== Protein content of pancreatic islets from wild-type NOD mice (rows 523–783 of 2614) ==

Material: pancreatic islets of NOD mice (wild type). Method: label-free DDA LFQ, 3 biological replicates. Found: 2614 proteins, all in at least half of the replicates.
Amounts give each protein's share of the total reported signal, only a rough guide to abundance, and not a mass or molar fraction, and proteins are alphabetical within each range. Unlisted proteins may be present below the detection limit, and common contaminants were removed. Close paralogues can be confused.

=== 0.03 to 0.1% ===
{"Symbol": "Abhd14b", "Name": "Putative protein-lysine deacylase ABHD14B"}
{"Symbol": "Acaa2", "Name": "3-ketoacyl-CoA thiolase, mitochondrial"}
{"Symbol": "Acadl", "Name": "Long-chain specific acyl-CoA dehydrogenase, mitochondrial"}
{"Symbol": "Actn1", "Name": "Alpha-actinin-1"}
{"Symbol": "Actr3", "Name": "Actin-related protein 3"}
{"Symbol": "Adk", "Name": "Adenosine kinase"}
{"Symbol": "Ak1", "Name": "Adenylate kinase isoenzyme 1"}
{"Symbol": "Anp32b", "Name": "Acidic leucine-rich nuclear phosphoprotein 32 family member B"}
{"Symbol": "Arhgap1", "Name": "Rho GTPase-activating protein 1"}
{"Symbol": "Arpc1b", "Name": "Actin-related protein 2/3 complex subunit 1B"}
{"Symbol": "Arpc2", "Name": "Actin-related protein 2/3 complex subunit 2"}
{"Symbol": "Arpc4", "Name": "Actin-related protein 2/3 complex subunit 4"}
{"Symbol": "Atox1", "Name": "Copper transport protein ATOX1"}
{"Symbol": "Atp5if1", "Name": "ATPase inhibitor, mitochondrial"}
{"Symbol": "Bcat2", "Name": "Branched-chain-amino-acid aminotransferase, mitochondrial"}
{"Symbol": "Bpnt1", "Name": "3'(2'),5'-bisphosphate nucleotidase 1"}
{"Symbol": "Cbx3", "Name": "Chromobox protein homolog 3"}
{"Symbol": "Clta", "Name": "Clathrin light chain A"}
{"Symbol": "Clu", "Name": "Clusterin"}
{"Symbol": "Cmas", "Name": "N-acylneuraminate cytidylyltransferase"}
{"Symbol": "Cmpk1", "Name": "UMP-CMP kinase"}
{"Symbol": "Col6a1", "Name": "Collagen alpha-1(VI) chain"}
{"Symbol": "Cope", "Name": "Coatomer subunit epsilon"}
{"Symbol": "Coro1a", "Name": "Coronin-1A"}
{"Symbol": "Dhx9", "Name": "ATP-dependent RNA helicase A"}
{"Symbol": "Dnajc5", "Name": "DnaJ homolog subfamily C member 5"}
{"Symbol": "Eci1", "Name": "Enoyl-CoA delta isomerase 1, mitochondrial"}
{"Symbol": "Eif2s3x/Eif2s3y", "Name": "Eukaryotic translation initiation factor 2 subunit 3, X-linked"}
{"Symbol": "Eif3b", "Name": "Eukaryotic translation initiation factor 3 subunit B"}
{"Symbol": "Erp29", "Name": "Endoplasmic reticulum resident protein 29"}
{"Symbol": "Fkbp4", "Name": "Peptidyl-prolyl cis-trans isomerase FKBP4"}
{"Symbol": "Fubp1", "Name": "Far upstream element-binding protein 1"}
{"Symbol": "Gorasp2", "Name": "Golgi reassembly-stacking protein 2"}
{"Symbol": "Grn", "Name": "Progranulin"}
{"Symbol": "Gsn", "Name": "Gelsolin"}
{"Symbol": "H2-Aa", "Name": "H-2 class II histocompatibility antigen, A-D alpha chain"}
{"Symbol": "H2-D1/H2-L", "Name": "H-2 class I histocompatibility antigen, D-B alpha chain"}
{"Symbol": "Hacd3", "Name": "Very-long-chain (3R)-3-hydroxyacyl-CoA dehydratase 3"}
{"Symbol": "Hdgf", "Name": "Hepatoma-derived growth factor"}
{"Symbol": "Hmgb2", "Name": "High mobility group protein B2"}
{"Symbol": "Idh3g", "Name": "Isocitrate dehydrogenase [NAD] subunit gamma 1, mitochondrial"}
{"Symbol": "Iigp1", "Name": "Interferon-inducible GTPase 1"}
{"Symbol": "Isca2", "Name": "Iron-sulfur cluster assembly 2 homolog, mitochondrial"}
{"Symbol": "Lmna", "Name": "Prelamin-A/C"}
{"Symbol": "Marcks", "Name": "Myristoylated alanine-rich C-kinase substrate"}
{"Symbol": "Nap1l4", "Name": "Nucleosome assembly protein 1-like 4"}
{"Symbol": "Ndufs1", "Name": "NADH-ubiquinone oxidoreductase 75 kDa subunit, mitochondrial"}
{"Symbol": "Nucks1", "Name": "Nuclear ubiquitous casein and cyclin-dependent kinase substrate 1"}
{"Symbol": "Nutf2", "Name": "Nuclear transport factor 2"}
{"Symbol": "Pafah1b2", "Name": "Platelet-activating factor acetylhydrolase IB subunit alpha2"}
{"Symbol": "Pam", "Name": "Peptidyl-glycine alpha-amidating monooxygenase"}
{"Symbol": "Pck2", "Name": "Phosphoenolpyruvate carboxykinase [GTP], mitochondrial"}
{"Symbol": "Pdcd6ip", "Name": "Programmed cell death 6-interacting protein"}
{"Symbol": "Plpbp", "Name": "Pyridoxal phosphate homeostasis protein"}
{"Symbol": "Pmm2", "Name": "Phosphomannomutase 2"}
{"Symbol": "Psmd2", "Name": "26S proteasome non-ATPase regulatory subunit 2"}
{"Symbol": "Psme2", "Name": "Proteasome activator complex subunit 2"}
{"Symbol": "Rab10", "Name": "Ras-related protein Rab-10"}
{"Symbol": "Rab1b", "Name": "Ras-related protein Rab-1B"}
{"Symbol": "Ranbp1", "Name": "Ran-specific GTPase-activating protein"}
{"Symbol": "Rida", "Name": "2-iminobutanoate/2-iminopropanoate deaminase"}
{"Symbol": "Rpl37a", "Name": "Large ribosomal subunit protein eL43"}
{"Symbol": "Rtcb", "Name": "RNA-splicing ligase RtcB homolog"}
{"Symbol": "Rtn3", "Name": "Reticulon-3"}
{"Symbol": "S100a4", "Name": "Protein S100-A4"}
{"Symbol": "Sdhb", "Name": "Succinate dehydrogenase [ubiquinone] iron-sulfur subunit, mitochondrial"}
{"Symbol": "Sec11c", "Name": "Signal peptidase complex catalytic subunit SEC11C"}
{"Symbol": "Sec23b", "Name": "Protein transport protein Sec23B"}
{"Symbol": "Serpinb1a", "Name": "Leukocyte elastase inhibitor A"}
{"Symbol": "Sgpl1", "Name": "Sphingosine-1-phosphate lyase 1"}
{"Symbol": "Slc25a13", "Name": "Electrogenic aspartate/glutamate antiporter SLC25A13, mitochondrial"}
{"Symbol": "Sst", "Name": "Somatostatin"}
{"Symbol": "Syncrip", "Name": "Heterogeneous nuclear ribonucleoprotein Q"}
{"Symbol": "Tmed4", "Name": "Transmembrane emp24 domain-containing protein 4"}
{"Symbol": "Tufm", "Name": "Elongation factor Tu, mitochondrial"}
{"Symbol": "Ube2l3", "Name": "Ubiquitin-conjugating enzyme E2 L3"}
{"Symbol": "Ufm1", "Name": "Ubiquitin-fold modifier 1"}
{"Symbol": "Vapa", "Name": "Vesicle-associated membrane protein-associated protein A"}

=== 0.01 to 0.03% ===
{"Gene name": "Aass", "Name": "Alpha-aminoadipic semialdehyde synthase, mitochondrial"}
{"Gene name": "Abat", "Name": "4-aminobutyrate aminotransferase, mitochondrial"}
{"Gene name": "Abce1", "Name": "ATP-binding cassette sub-family E member 1"}
{"Gene name": "Actr2", "Name": "Actin-related protein 2"}
{"Gene name": "Acyp1", "Name": "Acylphosphatase-1"}
{"Gene name": "Ak2", "Name": "Adenylate kinase 2, mitochondrial"}
{"Gene name": "Aldh1l2", "Name": "Mitochondrial 10-formyltetrahydrofolate dehydrogenase"}
{"Gene name": "Aldh2", "Name": "Aldehyde dehydrogenase, mitochondrial"}
{"Gene name": "Aldh6a1", "Name": "Methylmalonate-semialdehyde/malonate-semialdehyde dehydrogenase [acylating], mitochondrial"}
{"Gene name": "Anp32e", "Name": "Acidic leucine-rich nuclear phosphoprotein 32 family member E"}
{"Gene name": "Anxa7", "Name": "Annexin A7"}
{"Gene name": "Ap1b1", "Name": "AP-1 complex subunit beta-1"}
{"Gene name": "Api5", "Name": "Apoptosis inhibitor 5"}
{"Gene name": "Apmap", "Name": "Adipocyte plasma membrane-associated protein"}
{"Gene name": "Arfgap3", "Name": "ADP-ribosylation factor GTPase-activating protein 3"}
{"Gene name": "Arhgdib", "Name": "Rho GDP-dissociation inhibitor 2"}
{"Gene name": "Arl1", "Name": "ADP-ribosylation factor-like protein 1"}
{"Gene name": "Arpc5", "Name": "Actin-related protein 2/3 complex subunit 5"}
{"Gene name": "Atic", "Name": "Bifunctional purine biosynthesis protein ATIC"}
{"Gene name": "Atp1b1", "Name": "Sodium/potassium-transporting ATPase subunit beta-1"}
{"Gene name": "C1qbp", "Name": "Complement component 1 Q subcomponent-binding protein, mitochondrial"}
{"Gene name": "Cadps", "Name": "Calcium-dependent secretion activator 1"}
{"Gene name": "Camk2b", "Name": "Calcium/calmodulin-dependent protein kinase type II subunit beta"}
{"Gene name": "Capza2", "Name": "F-actin-capping protein subunit alpha-2"}
{"Gene name": "Cbr1", "Name": "Carbonyl reductase [NADPH] 1"}
{"Gene name": "Chchd3", "Name": "MICOS complex subunit Mic19"}
{"Gene name": "Clic1", "Name": "Chloride intracellular channel protein 1"}
{"Gene name": "Cnpy3", "Name": "Protein canopy homolog 3"}
{"Gene name": "Creld2", "Name": "Protein disulfide isomerase Creld2"}
{"Gene name": "Cryba2", "Name": "Beta-crystallin A2"}
{"Gene name": "Ctsd", "Name": "Cathepsin D"}
{"Gene name": "Cul4b", "Name": "Cullin-4B"}
{"Gene name": "Cyb5a", "Name": "Cytochrome b5"}
{"Gene name": "Ddx3x/D1Pas1", "Name": "ATP-dependent RNA helicase DDX3X"}
{"Gene name": "Ddx6", "Name": "Probable ATP-dependent RNA helicase DDX6"}
{"Gene name": "Decr1", "Name": "2,4-dienoyl-CoA reductase [(3E)-enoyl-CoA-producing], mitochondrial"}
{"Gene name": "Dhx32", "Name": "Putative pre-mRNA-splicing factor ATP-dependent RNA helicase DHX32"}
{"Gene name": "Dnaja1", "Name": "DnaJ homolog subfamily A member 1"}
{"Gene name": "Dnajb4", "Name": "DnaJ homolog subfamily B member 4"}
{"Gene name": "Dync1h1", "Name": "Cytoplasmic dynein 1 heavy chain 1"}
{"Gene name": "Eif2s1", "Name": "Eukaryotic translation initiation factor 2 subunit 1"}
{"Gene name": "Eif2s2", "Name": "Eukaryotic translation initiation factor 2 subunit 2"}
{"Gene name": "Eif3c", "Name": "Eukaryotic translation initiation factor 3 subunit C"}
{"Gene name": "Eif3d", "Name": "Eukaryotic translation initiation factor 3 subunit D"}
{"Gene name": "Eif3e", "Name": "Eukaryotic translation initiation factor 3 subunit E"}
{"Gene name": "Eif3f", "Name": "Eukaryotic translation initiation factor 3 subunit F"}
{"Gene name": "Eif3g", "Name": "Eukaryotic translation initiation factor 3 subunit G"}
{"Gene name": "Eif3j1/Eif3j2", "Name": "Eukaryotic translation initiation factor 3 subunit J-A"}
{"Gene name": "Eif3k", "Name": "Eukaryotic translation initiation factor 3 subunit K"}
{"Gene name": "Eif3l", "Name": "Eukaryotic translation initiation factor 3 subunit L"}
{"Gene name": "Eif4b", "Name": "Eukaryotic translation initiation factor 4B"}
{"Gene name": "Eif4g1", "Name": "Eukaryotic translation initiation factor 4 gamma 1"}
{"Gene name": "Eif5", "Name": "Eukaryotic translation initiation factor 5"}
{"Gene name": "Eloc", "Name": "Elongin-C"}
{"Gene name": "Epb41l3", "Name": "Band 4.1-like protein 3"}
{"Gene name": "Ergic1", "Name": "Endoplasmic reticulum-Golgi intermediate compartment protein 1"}
{"Gene name": "Erlin2", "Name": "Erlin-2"}
{"Gene name": "Etfdh", "Name": "Electron transfer flavoprotein-ubiquinone oxidoreductase, mitochondrial"}
{"Gene name": "Ewsr1", "Name": "RNA-binding protein EWS"}
{"Gene name": "Fabp4", "Name": "Fatty acid-binding protein, adipocyte"}
{"Gene name": "Fabp5", "Name": "Fatty acid-binding protein 5"}
{"Gene name": "Farsb", "Name": "Phenylalanine--tRNA ligase beta subunit"}
{"Gene name": "Flna", "Name": "Filamin-A"}
{"Gene name": "Flnb", "Name": "Filamin-B"}
{"Gene name": "Gars1", "Name": "Glycine--tRNA ligase"}
{"Gene name": "Gfpt1", "Name": "Glutamine--fructose-6-phosphate aminotransferase [isomerizing] 1"}
{"Gene name": "Glrx3", "Name": "Glutaredoxin-3"}
{"Gene name": "Gltp", "Name": "Glycolipid transfer protein"}
{"Gene name": "Gmds", "Name": "GDP-mannose 4,6 dehydratase"}
{"Gene name": "Gmppa", "Name": "Mannose-1-phosphate guanylyltransferase regulatory subunit alpha"}
{"Gene name": "Gmppb", "Name": "Mannose-1-phosphate guanylyltransferase catalytic subunit beta"}
{"Gene name": "Hnrnpa0", "Name": "Heterogeneous nuclear ribonucleoprotein A0"}
{"Gene name": "Hnrnpf", "Name": "Heterogeneous nuclear ribonucleoprotein F"}
{"Gene name": "Hnrnpul2", "Name": "Heterogeneous nuclear ribonucleoprotein U-like protein 2"}
{"Gene name": "Hp1bp3", "Name": "Heterochromatin protein 1-binding protein 3"}
{"Gene name": "Hsd17b12", "Name": "Very-long-chain 3-oxoacyl-CoA reductase"}
{"Gene name": "Huwe1", "Name": "E3 ubiquitin-protein ligase HUWE1"}
{"Gene name": "Idh1", "Name": "Isocitrate dehydrogenase [NADP] cytoplasmic"}
{"Gene name": "Ilf2", "Name": "Interleukin enhancer-binding factor 2"}
{"Gene name": "Itpr1", "Name": "Inositol 1,4,5-trisphosphate-gated calcium channel ITPR1"}
{"Gene name": "Jpt2", "Name": "Jupiter microtubule associated homolog 2"}
{"Gene name": "Kars1", "Name": "Lysine--tRNA ligase"}
{"Gene name": "Khsrp", "Name": "Far upstream element-binding protein 2"}
{"Gene name": "Klc1", "Name": "Kinesin light chain 1"}
{"Gene name": "Kpnb1", "Name": "Importin subunit beta-1"}
{"Gene name": "Lap3", "Name": "Cytosol aminopeptidase"}
{"Gene name": "Lmnb1", "Name": "Lamin-B1"}
{"Gene name": "Lta4h", "Name": "Leukotriene A-4 hydrolase"}
{"Gene name": "Map1b", "Name": "Microtubule-associated protein 1B"}
{"Gene name": "Mapk1", "Name": "Mitogen-activated protein kinase 1"}
{"Gene name": "Matr3", "Name": "Matrin-3"}
{"Gene name": "Mesd", "Name": "LRP chaperone MESD"}
{"Gene name": "Mogs", "Name": "Mannosyl-oligosaccharide glucosidase"}
{"Gene name": "Mtco1", "Name": "Cytochrome c oxidase subunit 1"}
{"Gene name": "Mtco2", "Name": "Cytochrome c oxidase subunit 2"}
{"Gene name": "Mvp", "Name": "Major vault protein"}
{"Gene name": "Myh10", "Name": "Myosin-10"}
{"Gene name": "Nans", "Name": "N-acetylneuraminate-9-phosphate synthase"}
{"Gene name": "Napa", "Name": "Alpha-soluble NSF attachment protein"}
{"Gene name": "Nars1", "Name": "Asparagine--tRNA ligase, cytoplasmic"}
{"Gene name": "Naxd", "Name": "ATP-dependent (S)-NAD(P)H-hydrate dehydratase"}
{"Gene name": "Naxe", "Name": "NAD(P)H-hydrate epimerase"}
{"Gene name": "Ndufa5", "Name": "NADH dehydrogenase [ubiquinone] 1 alpha subcomplex subunit 5"}
{"Gene name": "Ndufa8", "Name": "NADH dehydrogenase [ubiquinone] 1 alpha subcomplex subunit 8"}
{"Gene name": "Ndufa9", "Name": "NADH dehydrogenase [ubiquinone] 1 alpha subcomplex subunit 9, mitochondrial"}
{"Gene name": "Ndufs2", "Name": "NADH dehydrogenase [ubiquinone] iron-sulfur protein 2, mitochondrial"}
{"Gene name": "Ndufv2", "Name": "NADH dehydrogenase [ubiquinone] flavoprotein 2, mitochondrial"}
{"Gene name": "Nedd8", "Name": "Ubiquitin-like protein NEDD8"}
{"Gene name": "Npepps", "Name": "Puromycin-sensitive aminopeptidase"}
{"Gene name": "Nsf", "Name": "Vesicle-fusing ATPase"}
{"Gene name": "Ola1", "Name": "Obg-like ATPase 1"}
{"Gene name": "Opa1", "Name": "Dynamin-like GTPase OPA1, mitochondrial"}
{"Gene name": "Otub1", "Name": "Ubiquitin thioesterase OTUB1"}
{"Gene name": "Papss2", "Name": "Bifunctional 3'-phosphoadenosine 5'-phosphosulfate synthase 2"}
{"Gene name": "Pcca", "Name": "Propionyl-CoA carboxylase alpha chain, mitochondrial"}
{"Gene name": "Pea15", "Name": "Astrocytic phosphoprotein PEA-15"}
{"Gene name": "Pfkl", "Name": "ATP-dependent 6-phosphofructokinase, liver type"}
{"Gene name": "Pfkm", "Name": "ATP-dependent 6-phosphofructokinase, muscle type"}
{"Gene name": "Pgd", "Name": "6-phosphogluconate dehydrogenase, decarboxylating"}
{"Gene name": "Pgm3", "Name": "Phosphoacetylglucosamine mutase"}
{"Gene name": "Pgrmc1", "Name": "Membrane-associated progesterone receptor component 1"}
{"Gene name": "Poldip3", "Name": "Polymerase delta-interacting protein 3"}
{"Gene name": "Ppa1", "Name": "Inorganic pyrophosphatase"}
{"Gene name": "Ppp1cb", "Name": "Serine/threonine-protein phosphatase PP1-beta catalytic subunit"}
{"Gene name": "Prpf19", "Name": "Pre-mRNA-processing factor 19"}
{"Gene name": "Prpf6", "Name": "Pre-mRNA-processing factor 6"}
{"Gene name": "Prpsap2", "Name": "Phosphoribosyl pyrophosphate synthase-associated protein 2"}
{"Gene name": "Psmb1", "Name": "Proteasome subunit beta type-1"}
{"Gene name": "Psmb2", "Name": "Proteasome subunit beta type-2"}
{"Gene name": "Psmb3", "Name": "Proteasome subunit beta type-3"}
{"Gene name": "Psmb8", "Name": "Proteasome subunit beta type-8"}
{"Gene name": "Psmc1", "Name": "26S proteasome regulatory subunit 4"}
{"Gene name": "Psmc2", "Name": "26S proteasome regulatory subunit 7"}
{"Gene name": "Psmd1", "Name": "26S proteasome non-ATPase regulatory subunit 1"}
{"Gene name": "Psmd11", "Name": "26S proteasome non-ATPase regulatory subunit 11"}
{"Gene name": "Psmd14", "Name": "26S proteasome non-ATPase regulatory subunit 14"}
{"Gene name": "Psmd4", "Name": "26S proteasome non-ATPase regulatory subunit 4"}
{"Gene name": "Ptbp3", "Name": "Polypyrimidine tract-binding protein 3"}
{"Gene name": "Ptpn6", "Name": "Tyrosine-protein phosphatase non-receptor type 6"}
{"Gene name": "Ptprn", "Name": "Receptor-type tyrosine-protein phosphatase-like N"}
{"Gene name": "Rab18", "Name": "Ras-related protein Rab-18"}
{"Gene name": "Rad23b", "Name": "UV excision repair protein RAD23 homolog B"}
{"Gene name": "Rbm8a", "Name": "RNA-binding protein 8A"}
{"Gene name": "Rnase4", "Name": "Ribonuclease 4"}
{"Gene name": "Rph3al", "Name": "Rab effector Noc2"}
{"Gene name": "Samm50", "Name": "Sorting and assembly machinery component 50 homolog"}
{"Gene name": "Septin7", "Name": "Septin-7"}
{"Gene name": "Serbp1", "Name": "SERPINE1 mRNA-binding protein 1"}
{"Gene name": "Sfxn1", "Name": "Sideroflexin-1"}
{"Gene name": "Sh3bgrl", "Name": "Adapter Sh3bgrl"}
{"Gene name": "Skp1", "Name": "S-phase kinase-associated protein 1"}
{"Gene name": "Slc30a8", "Name": "Proton-coupled zinc antiporter SLC30A8"}
{"Gene name": "Slc39a7", "Name": "Zinc transporter SLC39A7"}
{"Gene name": "Slc3a2", "Name": "Amino acid transporter heavy chain SLC3A2"}
{"Gene name": "Smc1a", "Name": "Structural maintenance of chromosomes protein 1A"}
{"Gene name": "Snrpd1", "Name": "Small nuclear ribonucleoprotein Sm D1"}
{"Gene name": "Snx2", "Name": "Sorting nexin-2"}
{"Gene name": "Spock2", "Name": "Testican-2"}
{"Gene name": "Sptan1", "Name": "Spectrin alpha chain, non-erythrocytic 1"}
{"Gene name": "Sqor", "Name": "Sulfide:quinone oxidoreductase, mitochondrial"}
{"Gene name": "Sri", "Name": "Sorcin"}
{"Gene name": "Srp54", "Name": "Signal recognition particle subunit SRP54"}
{"Gene name": "Srsf1", "Name": "Serine/arginine-rich splicing factor 1"}
{"Gene name": "Stat1", "Name": "Signal transducer and activator of transcription 1"}
{"Gene name": "Stxbp1", "Name": "Syntaxin-binding protein 1"}
{"Gene name": "Tapbp", "Name": "Tapasin"}
{"Gene name": "Tmed3", "Name": "Transmembrane emp24 domain-containing protein 3"}
{"Gene name": "Tmem65", "Name": "Transmembrane protein 65"}
{"Gene name": "Tmx1", "Name": "Thioredoxin-related transmembrane protein 1"}
{"Gene name": "Tpd52l2", "Name": "Tumor protein D54"}
{"Gene name": "Tpm4", "Name": "Tropomyosin alpha-4 chain"}
{"Gene name": "Tra2b", "Name": "Transformer-2 protein homolog beta"}
{"Gene name": "Tram1", "Name": "Translocating chain-associated membrane protein 1"}
{"Gene name": "Tsn", "Name": "Translin"}
{"Gene name": "Txndc17", "Name": "Thioredoxin domain-containing protein 17"}
{"Gene name": "Txndc5", "Name": "Thioredoxin domain-containing protein 5"}
{"Gene name": "Txnrd1", "Name": "Thioredoxin reductase 1, cytoplasmic"}
{"Gene name": "Ubr4", "Name": "E3 ubiquitin-protein ligase UBR4"}
{"Gene name": "Upp1", "Name": "Uridine phosphorylase 1"}
{"Gene name": "Vil1", "Name": "Villin-1"}
{"Gene name": "Vps35", "Name": "Vacuolar protein sorting-associated protein 35"}
{"Gene name": "Ybx1", "Name": "Y-box-binding protein 1"}
{"Gene name": "Zg16", "Name": "Zymogen granule membrane protein 16"}